== Lipoxygenase (GLYMA_13G347800), Glycine max [I1M599] ==

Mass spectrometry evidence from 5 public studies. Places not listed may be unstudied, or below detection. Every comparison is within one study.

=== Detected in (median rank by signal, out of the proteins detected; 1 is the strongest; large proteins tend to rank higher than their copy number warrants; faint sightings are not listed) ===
- root | #27 of 5500 (1 study)
- leaf | #170 of 1800 (3 studies, 150 to 390)
- leaf (Glycine max with Tetranychus urticae) | #160 of 840 (1 study)
- radicle | #1400 of 3100 (1 study)

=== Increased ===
- first trifoliate leaves of soybean (Williams 82) seedlings grown hydroponically | low phosphate vs high phosphate | 1.7× (n=3)
- leaves of soybean plants (Glycine max) | Tetranychus urticae infestation (21 days) vs not infested | 2.2× (n=3)

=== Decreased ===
- radicles of germinating soybean seeds | 50 mM CaCl2 vs water | 15× (n=3)